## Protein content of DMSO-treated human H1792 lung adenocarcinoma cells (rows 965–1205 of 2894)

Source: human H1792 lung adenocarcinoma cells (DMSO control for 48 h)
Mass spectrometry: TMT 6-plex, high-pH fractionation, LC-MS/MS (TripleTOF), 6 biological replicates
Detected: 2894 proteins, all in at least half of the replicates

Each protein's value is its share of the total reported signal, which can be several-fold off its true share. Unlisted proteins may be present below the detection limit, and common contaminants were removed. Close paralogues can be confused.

965. FEN1 Flap endonuclease 1: 140 ppm
966. EMG1 Ribosomal RNA small subunit methyltransferase NEP1: 140 ppm
967. GRB2 Growth factor receptor-bound protein 2: 140 ppm
968. SNRPD1 Small nuclear ribonucleoprotein Sm D1: 140 ppm
969. EPB41L2 Band 4.1-like protein 2: 140 ppm
970. SGTA Small glutamine-rich tetratricopeptide repeat-containing protein alpha: 140 ppm
971. HSD17B10 3-hydroxyacyl-CoA dehydrogenase type-2: 140 ppm
972. NSFL1C NSFL1 cofactor p47: 140 ppm
973. SNRPA U1 small nuclear ribonucleoprotein A: 140 ppm
974. IGF2BP2 Insulin-like growth factor 2 mRNA-binding protein 2: 140 ppm
975. DYNLRB1/DYNLRB2 Dynein light chain roadblock-type 1: 140 ppm
976. CBX1 Chromobox protein homolog 1: 140 ppm
977. ERO1A ERO1-like protein alpha: 140 ppm
978. BCAT1 Branched-chain-amino-acid aminotransferase, cytosolic: 140 ppm
979. DUT Deoxyuridine 5'-triphosphate nucleotidohydrolase, mitochondrial: 140 ppm
980. CAPN1 Calpain-1 catalytic subunit: 140 ppm
981. WDR18 WD repeat-containing protein 18: 140 ppm
982. TIAL1 Nucleolysin TIAR: 140 ppm
983. HDGFL2 Hepatoma-derived growth factor-related protein 2: 140 ppm
984. GNPDA1 Glucosamine-6-phosphate deaminase 1: 140 ppm
985. PFN2 Profilin: 140 ppm
986. RAB11A/RAB11B Ras-related protein Rab-11A: 140 ppm
987. KYNU Kynureninase: 130 ppm
988. PRKAR1A cAMP-dependent protein kinase type I-alpha regulatory subunit: 130 ppm
989. ELAC2 Zinc phosphodiesterase ELAC protein 2: 130 ppm
990. IMMT MICOS complex subunit MIC60: 130 ppm
991. SNRNP40 U5 small nuclear ribonucleoprotein 40 kDa protein: 130 ppm
992. PSMD8 26S proteasome non-ATPase regulatory subunit 8: 130 ppm
993. JPT1 Jupiter microtubule associated homolog 1: 130 ppm
994. DDX23 Probable ATP-dependent RNA helicase DDX23: 130 ppm
995. SERPINB6 Serpin B6: 130 ppm
996. EDC4 Enhancer of mRNA-decapping protein 4: 130 ppm
997. TBL1XR1/TBL1X F-box-like/WD repeat-containing protein TBL1XR1: 130 ppm
998. CSTB Cystatin-B: 130 ppm
999. NOP2 28S rRNA (cytosine(4447)-C(5))-methyltransferase: 130 ppm
1000. RCN2 Reticulocalbin-2: 130 ppm
1001. ECH1 Delta(3,5)-Delta(2,4)-dienoyl-CoA isomerase, mitochondrial: 130 ppm
1002. RRBP1 Ribosome-binding protein 1: 130 ppm
1003. MACF1 Microtubule-actin cross-linking factor 1, isoforms 1/2/3/4/5: 130 ppm
1004. LRRC47 Leucine-rich repeat-containing protein 47: 130 ppm
1005. SERPINE1 Plasminogen activator inhibitor 1: 130 ppm
1006. HP1BP3 Heterochromatin protein 1-binding protein 3: 130 ppm
1007. NNMT Nicotinamide N-methyltransferase: 130 ppm
1008. CLIC4 Chloride intracellular channel protein 4: 130 ppm
1009. YLPM1 YLP motif-containing protein 1: 130 ppm
1010. CLIP1 CAP-Gly domain-containing linker protein 1: 130 ppm
1011. CARS1 Cysteine--tRNA ligase, cytoplasmic: 130 ppm
1012. ARPC5 Actin-related protein 2/3 complex subunit 5: 130 ppm
1013. PDLIM5 PDZ and LIM domain protein 5: 130 ppm
1014. TSR1 Pre-rRNA-processing protein TSR1 homolog: 130 ppm
1015. METAP1 Methionine aminopeptidase 1: 130 ppm
1016. GTPBP4 GTP-binding protein 4: 130 ppm
1017. GSN Gelsolin: 130 ppm
1018. NLN Neurolysin, mitochondrial: 130 ppm
1019. U2AF1 Splicing factor U2AF 35 kDa subunit: 130 ppm
1020. KPNA4 Importin subunit alpha-3: 130 ppm
1021. ARL3 ADP-ribosylation factor-like protein 3: 130 ppm
1022. SMC1A Structural maintenance of chromosomes protein 1A: 130 ppm
1023. PPP6C Serine/threonine-protein phosphatase 6 catalytic subunit: 130 ppm
1024. MAGOHB Protein mago nashi homolog 2: 130 ppm
1025. SNX12 Sorting nexin-12: 130 ppm
1026. IST1 IST1 homolog: 130 ppm
1027. UBE2K Ubiquitin-conjugating enzyme E2 K: 130 ppm
1028. DCTN1 Dynactin subunit 1: 120 ppm
1029. ADSL Adenylosuccinate lyase: 120 ppm
1030. BLMH Bleomycin hydrolase: 120 ppm
1031. CDV3 Protein CDV3 homolog: 120 ppm
1032. SRRM2 Serine/arginine repetitive matrix protein 2: 120 ppm
1033. AMPD2 AMP deaminase 2: 120 ppm
1034. FAHD2A/FAHD2B Oxaloacetate tautomerase FAHD2A, mitochondrial: 120 ppm
1035. HUWE1 E3 ubiquitin-protein ligase HUWE1: 120 ppm
1036. ACO2 Aconitate hydratase, mitochondrial: 120 ppm
1037. OGDH 2-oxoglutarate dehydrogenase complex component E1: 120 ppm
1038. MRTO4 mRNA turnover protein 4 homolog: 120 ppm
1039. RPS27 Small ribosomal subunit protein eS27: 120 ppm
1040. CAPZA2 F-actin-capping protein subunit alpha-2: 120 ppm
1041. KPNA3 Importin subunit alpha-4: 120 ppm
1042. BZW2 eIF5-mimic protein 1: 120 ppm
1043. BASP1 Brain acid soluble protein 1: 120 ppm
1044. HSP90AA4P Putative heat shock protein HSP 90-alpha A4: 120 ppm
1045. IVD Isovaleryl-CoA dehydrogenase, mitochondrial: 120 ppm
1046. DLAT Dihydrolipoyllysine-residue acetyltransferase component of pyruvate dehydrogenase complex, mitochondrial: 120 ppm
1047. USP15 Ubiquitin carboxyl-terminal hydrolase 15: 120 ppm
1048. PITPNB Phosphatidylinositol transfer protein beta isoform: 120 ppm
1049. DNAJA2 DnaJ homolog subfamily A member 2: 120 ppm
1050. NDUFS1 NADH-ubiquinone oxidoreductase 75 kDa subunit, mitochondrial: 120 ppm
1051. SMARCA5 SWI/SNF-related matrix-associated actin-dependent regulator of chromatin subfamily A member 5: 120 ppm
1052. BUD31 Protein BUD31 homolog: 120 ppm
1053. MTHFD1L Monofunctional C1-tetrahydrofolate synthase, mitochondrial: 120 ppm
1054. RAP1B/RAP1BL/RAP1A Ras-related protein Rap-1b: 120 ppm
1055. CTBP2 C-terminal-binding protein 2: 120 ppm
1056. TRMT112 Multifunctional methyltransferase subunit TRM112-like protein: 120 ppm
1057. S100A10 Protein S100-A10: 120 ppm
1058. TUBB Tubulin beta chain: 120 ppm
1059. EEF1E1 Eukaryotic translation elongation factor 1 epsilon-1: 120 ppm
1060. CAT Catalase: 120 ppm
1061. WDR36 WD repeat-containing protein 36: 120 ppm
1062. NMT1 Glycylpeptide N-tetradecanoyltransferase 1: 120 ppm
1063. SAP18 Histone deacetylase complex subunit SAP18: 120 ppm
1064. NOC2L Nucleolar complex protein 2 homolog: 120 ppm
1065. LSM6 U6 snRNA-associated Sm-like protein LSm6: 120 ppm
1066. DDX18 ATP-dependent RNA helicase DDX18: 120 ppm
1067. BROX BRO1 domain-containing protein BROX: 120 ppm
1068. SEPTIN11 Septin-11: 120 ppm
1069. RBM17 Splicing factor 45: 120 ppm
1070. DAP Death-associated protein 1: 120 ppm
1071. FBXO22 F-box only protein 22: 120 ppm
1072. GMFB Glia maturation factor beta: 120 ppm
1073. TPD52L2 Tumor protein D54: 120 ppm
1074. RBM8A RNA-binding protein 8A: 110 ppm
1075. CHCHD3 MICOS complex subunit MIC19: 110 ppm
1076. BPNT1 3'(2'),5'-bisphosphate nucleotidase 1: 110 ppm
1077. PPP5C Serine/threonine-protein phosphatase 5: 110 ppm
1078. HCFC1 Host cell factor 1: 110 ppm
1079. DDX27 Probable ATP-dependent RNA helicase DDX27: 110 ppm
1080. ARHGEF1 Rho guanine nucleotide exchange factor 1: 110 ppm
1081. PPME1 Protein phosphatase methylesterase 1: 110 ppm
1082. NANS N-acetylneuraminate-9-phosphate synthase: 110 ppm
1083. NDUFV1 NADH dehydrogenase [ubiquinone] flavoprotein 1, mitochondrial: 110 ppm
1084. PELP1 Proline-, glutamic acid- and leucine-rich protein 1: 110 ppm
1085. RPL22 Large ribosomal subunit protein eL22: 110 ppm
1086. LRRFIP1 Leucine-rich repeat flightless-interacting protein 1: 110 ppm
1087. HEXB Beta-hexosaminidase subunit beta: 110 ppm
1088. SDHA Succinate dehydrogenase [ubiquinone] flavoprotein subunit, mitochondrial: 110 ppm
1089. CARM1 Histone-arginine methyltransferase CARM1: 110 ppm
1090. GNL3 Guanine nucleotide-binding protein-like 3: 110 ppm
1091. DIAPH1 Protein diaphanous homolog 1: 110 ppm
1092. DYNC1I2 Cytoplasmic dynein 1 intermediate chain 2: 110 ppm
1093. ACP1 Low molecular weight phosphotyrosine protein phosphatase: 110 ppm
1094. UBL5 Ubiquitin-like protein 5: 110 ppm
1095. IMPDH1 Inosine-5'-monophosphate dehydrogenase 1: 110 ppm
1096. USO1 General vesicular transport factor p115: 110 ppm
1097. DENR Density-regulated protein: 110 ppm
1098. NUCKS1 Nuclear ubiquitous casein and cyclin-dependent kinase substrate 1: 110 ppm
1099. RPA3 Replication protein A 14 kDa subunit: 110 ppm
1100. CYFIP1 Cytoplasmic FMR1-interacting protein 1: 110 ppm
1101. TMPO Lamina-associated polypeptide 2, isoform alpha: 110 ppm
1102. ANK3 Ankyrin-3: 110 ppm
1103. LSM3 U6 snRNA-associated Sm-like protein LSm3: 110 ppm
1104. FHAD1 Forkhead-associated domain-containing protein 1: 110 ppm
1105. CBFB Core-binding factor subunit beta: 110 ppm
1106. NIP7 60S ribosome subunit biogenesis protein NIP7 homolog: 110 ppm
1107. HSDL2 Hydroxysteroid dehydrogenase-like protein 2: 110 ppm
1108. GFM1 Elongation factor G, mitochondrial: 110 ppm
1109. LARP4B La-related protein 4B: 110 ppm
1110. PNO1 RNA-binding protein PNO1: 110 ppm
1111. RDX Radixin: 110 ppm
1112. ILK Scaffold protein ILK: 110 ppm
1113. RHOC Rho-related GTP-binding protein RhoC: 110 ppm
1114. COX5A Cytochrome c oxidase subunit 5A, mitochondrial: 110 ppm
1115. FTSJ3 pre-rRNA 2'-O-ribose RNA methyltransferase FTSJ3: 110 ppm
1116. TTLL12 Tubulin--tyrosine ligase-like protein 12: 110 ppm
1117. CNN2 Calponin-2: 110 ppm
1118. CDK11B/CDK11A Cyclin-dependent kinase 11B: 110 ppm
1119. GGH Gamma-glutamyl hydrolase: 110 ppm
1120. MRPL15 Large ribosomal subunit protein uL15m: 110 ppm
1121. CRYBG1 Beta/gamma crystallin domain-containing protein 1: 110 ppm
1122. GEMIN5 Gem-associated protein 5: 110 ppm
1123. COPS6 COP9 signalosome complex subunit 6: 100 ppm
1124. TRIP6 Thyroid receptor-interacting protein 6: 100 ppm
1125. SH3GL1 Endophilin-A2: 100 ppm
1126. FTH1 Ferritin heavy chain: 100 ppm
1127. FTL Ferritin light chain: 100 ppm
1128. ATP6V1E1 V-type proton ATPase subunit E 1: 100 ppm
1129. TBCB Tubulin-folding cofactor B: 100 ppm
1130. CIAPIN1 Anamorsin: 100 ppm
1131. PFDN2 Prefoldin subunit 2: 100 ppm
1132. NEDD8 Ubiquitin-like protein NEDD8: 100 ppm
1133. SMC2 Structural maintenance of chromosomes protein 2: 100 ppm
1134. TPP2 Tripeptidyl-peptidase 2: 100 ppm
1135. MRPS27 Small ribosomal subunit protein mS27: 100 ppm
1136. PTMS Parathymosin: 100 ppm
1137. CLTB Clathrin light chain B: 100 ppm
1138. RBP1 Retinol-binding protein 1: 100 ppm
1139. ERLIN2/ERLIN1 Erlin-2: 100 ppm
1140. SH3BGRL Adapter SH3BGRL: 100 ppm
1141. TSFM Elongation factor Ts, mitochondrial: 100 ppm
1142. GBE1 1,4-alpha-glucan-branching enzyme: 100 ppm
1143. IGF2BP3 Insulin-like growth factor 2 mRNA-binding protein 3: 100 ppm
1144. PLPBP Pyridoxal phosphate homeostasis protein: 99 ppm
1145. PRPF6 Pre-mRNA-processing factor 6: 99 ppm
1146. YTHDC1 YTH domain-containing protein 1: 99 ppm
1147. PRTFDC1 Phosphoribosyltransferase domain-containing protein 1: 98 ppm
1148. DYNC1LI2 Cytoplasmic dynein 1 light intermediate chain 2: 98 ppm
1149. MAPK1 Mitogen-activated protein kinase 1: 98 ppm
1150. ISG15 Ubiquitin-like protein ISG15: 98 ppm
1151. DST Dystonin: 98 ppm
1152. LMAN2 Vesicular integral-membrane protein VIP36: 98 ppm
1153. NDUFS2 NADH dehydrogenase [ubiquinone] iron-sulfur protein 2, mitochondrial: 97 ppm
1154. UBA5 Ubiquitin-like modifier-activating enzyme 5: 97 ppm
1155. COPS5 COP9 signalosome complex subunit 5: 97 ppm
1156. MESD LRP chaperone MESD: 97 ppm
1157. HDAC1 Histone deacetylase 1: 97 ppm
1158. NPC2 NPC intracellular cholesterol transporter 2: 97 ppm
1159. PRPS1 Ribose-phosphate pyrophosphokinase 1: 97 ppm
1160. DHX38 Pre-mRNA-splicing factor ATP-dependent RNA helicase PRP16: 96 ppm
1161. CDC5L Cell division cycle 5-like protein: 96 ppm
1162. GGCT Gamma-glutamylcyclotransferase: 96 ppm
1163. ATP5IF1 ATPase inhibitor, mitochondrial: 96 ppm
1164. MCM5 DNA replication licensing factor MCM5: 96 ppm
1165. USP39 Ubiquitin carboxyl-terminal hydrolase 39: 95 ppm
1166. PLOD1 Procollagen-lysine,2-oxoglutarate 5-dioxygenase 1: 95 ppm
1167. ARPC3 Actin-related protein 2/3 complex subunit 3: 95 ppm
1168. ENAH Protein enabled homolog: 95 ppm
1169. RPL7L1 Ribosomal protein uL30-like: 95 ppm
1170. ACOT7 Cytosolic acyl coenzyme A thioester hydrolase: 94 ppm
1171. BAG3 BAG family molecular chaperone regulator 3: 94 ppm
1172. NAA25 N-alpha-acetyltransferase 25, NatB auxiliary subunit: 93 ppm
1173. MTX2 Metaxin-2: 93 ppm
1174. DERA Deoxyribose-phosphate aldolase: 93 ppm
1175. IQGAP2 Ras GTPase-activating-like protein IQGAP2: 93 ppm
1176. UBQLN1 Ubiquilin-1: 93 ppm
1177. CCN1 CCN family member 1: 92 ppm
1178. EDIL3 EGF-like repeat and discoidin I-like domain-containing protein 3: 92 ppm
1179. AGFG1 Arf-GAP domain and FG repeat-containing protein 1: 92 ppm
1180. TMA7B/TMA7 Translation machinery-associated protein 7B: 92 ppm
1181. EWSR1 RNA-binding protein EWS: 92 ppm
1182. UBE2I SUMO-conjugating enzyme UBC9: 92 ppm
1183. DLST Dihydrolipoyllysine-residue succinyltransferase component of 2-oxoglutarate dehydrogenase complex, mitochondrial: 92 ppm
1184. THOC2 THO complex subunit 2: 92 ppm
1185. ARMT1 Damage-control phosphatase ARMT1: 92 ppm
1186. CUL3 Cullin-3: 92 ppm
1187. PPP1R7 Protein phosphatase 1 regulatory subunit 7: 92 ppm
1188. YWHAH 14-3-3 protein eta: 92 ppm
1189. UBXN1 UBX domain-containing protein 1: 91 ppm
1190. FHL2 Four and a half LIM domains protein 2: 91 ppm
1191. PAFAH1B2 Platelet-activating factor acetylhydrolase IB subunit alpha2: 91 ppm
1192. HMGB2 High mobility group protein B2: 91 ppm
1193. CDC42 Cell division control protein 42 homolog: 90 ppm
1194. UBTF Nucleolar transcription factor 1: 90 ppm
1195. CEBPZ CCAAT/enhancer-binding protein zeta: 90 ppm
1196. DBNL Drebrin-like protein: 90 ppm
1197. NCAPH Condensin complex subunit 2: 89 ppm
1198. DNAJC9 DnaJ homolog subfamily C member 9: 89 ppm
1199. RBM26 RNA-binding protein 26: 88 ppm
1200. ZRANB2 Zinc finger Ran-binding domain-containing protein 2: 88 ppm
1201. BOP1 Ribosome biogenesis protein BOP1: 88 ppm
1202. RNF114 E3 ubiquitin-protein ligase RNF114: 87 ppm
1203. CALD1 Caldesmon: 87 ppm
1204. DCUN1D1 DCN1-like protein 1: 87 ppm
1205. CHMP3 Charged multivesicular body protein 3: 87 ppm